## Mitochondrial ribosomal protein S22 (Mrps22), Rattus norvegicus [Q0D2L2]

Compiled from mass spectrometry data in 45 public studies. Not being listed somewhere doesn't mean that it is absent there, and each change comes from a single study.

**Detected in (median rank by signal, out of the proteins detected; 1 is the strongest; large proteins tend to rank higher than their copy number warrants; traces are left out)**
• atrial cardiomyocytes	rank 540 of 4400 (1 study)
• right ventricle	rank 1100 of 5300 (1 study)
• primitive heart tube	rank 1400 of 7100 (1 study)
• kidney tubules	rank 1300 of 5900 (1 study)
• left ventricle	rank 1200 of 5400 (1 study)
• heart left ventricle	rank 1100 of 3300 (4 studies, 600 to 1400)
• cardiomyocytes	rank 1200 of 4000 (3 studies, 740 to 1200)
• glomerulus	rank 1600 of 6200 (1 study)
• R28 cells	rank 1300 of 4200 (1 study)
• left atrium	rank 1600 of 5600 (1 study)
• heart primordium	rank 1800 of 7200 (1 study)
• RCS cells	rank 1300 of 3400 (1 study)
• right atrium	rank 1800 of 5700 (1 study)
• heart	rank 1600 of 4600 (5 studies, 1200 to 2500)
• INS-1E cells	rank 2500 of 10000 (1 study)
• kidney	rank 2100 of 7300 (3 studies, 1800 to 2500)
• INS-1 cells	rank 1900 of 5000 (1 study)
• cortical neurons	rank 1800 of 4700 (1 study)
• cultured neuronal cells	rank 2100 of 6300 (1 study)
• NR8383 cells	rank 2200 of 6000 (1 study)
• nucleus accumbens	rank 2300 of 5900 (2 studies, 2000 to 2500)
• bone marrow mesenchymal stromal cells	rank 2600 of 7300 (1 study)
• cardiac fibroblasts	rank 1600 of 2800 (1 study)
• neurointermediate lobe of pituitary	rank 2600 of 7000 (1 study)
• medial amygdala	rank 2100 of 4500 (1 study)
• cerebral cortex	rank 2000 of 3900 (1 study)
• medial prefrontal cortex	rank 2300 of 4500 (1 study)
• liver	rank 2200 of 4100 (5 studies, 1300 to 2500)
• hippocampus	rank 2900 of 6800 (4 studies, 2400 to 3800)
• prostate	rank 2200 of 3900 (1 study)
• skeletal muscle	rank 2300 of 3400 (1 study)
• astrocytes	rank 2400 of 3700 (1 study)
• oligodendrocyte precursor cells	rank 2400 of 3400 (1 study)
• thymus	rank 2700 of 3800 (1 study)
• testis	rank 3300 of 5600 (1 study)
• frontal cortex	rank 3700 of 6700 (1 study)

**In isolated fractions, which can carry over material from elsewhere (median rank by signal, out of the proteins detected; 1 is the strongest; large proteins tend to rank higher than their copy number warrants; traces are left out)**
• INS-1E cells, membranes	rank 1100 of 9300 (1 study)
• INS-1E cells, nucleus	rank 2500 of 9300 (1 study)

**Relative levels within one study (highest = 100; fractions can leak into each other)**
• right ventricle 100, left ventricle 89, left atrium 60, right atrium 45
• kidney 100, skeletal muscle 66, testis 48, lung 17
• fractions of INS-1E cells: membranes 100, whole 35, nucleus 30

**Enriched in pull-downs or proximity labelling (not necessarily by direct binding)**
• anti-AKAP2 immunoprecipitations from primary rat cardiac fibroblasts; AKAP2 immunoprecipitation vs control IgG: quantified only in AKAP2 IP (n=3)

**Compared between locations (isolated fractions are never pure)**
• Rattus norvegicus; cardiac fibroblasts vs cardiomyocytes: 1.7× lower (n=3)
• Rattus norvegicus INS-1E cells; membrane fraction vs total lysate: 2.3× higher (n=3)
• Rattus norvegicus; lung vs kidney: 6.2× lower (n=4)
• heart tissue of rats; right atrium vs right ventricle: 2.2× lower (n=3)
• Rattus norvegicus; testis vs kidney: 2× lower (n=4)